== ZEAMMB73_Zm00001d041569 (Translocon-associated protein beta (TRAPB) family protein), Zea mays [A0A1D6MWX6] ==

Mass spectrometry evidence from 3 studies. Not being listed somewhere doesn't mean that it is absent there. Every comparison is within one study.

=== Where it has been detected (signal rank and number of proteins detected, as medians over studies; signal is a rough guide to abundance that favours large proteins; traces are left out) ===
* root | rank 760 of 2200 (1 study)
* root (Zea mays with Herbaspirillum seropedicae) | rank 550 of 1000 (1 study)
* leaf | rank 1100 of 1700 (1 study)